NP_001138352.1 L-lactate dehydrogenase A chain, Equus caballus

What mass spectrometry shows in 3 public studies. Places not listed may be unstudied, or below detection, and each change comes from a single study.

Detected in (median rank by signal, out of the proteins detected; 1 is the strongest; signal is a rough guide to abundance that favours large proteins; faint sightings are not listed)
conceptus — no. 20 of 730 (1 study)
gluteal muscle — no. 22 of 310 (1 study)

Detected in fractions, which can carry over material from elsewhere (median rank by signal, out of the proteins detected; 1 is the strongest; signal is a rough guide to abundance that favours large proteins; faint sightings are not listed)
uterine fluid, extracellular vesicles — no. 110 of 950 (1 study)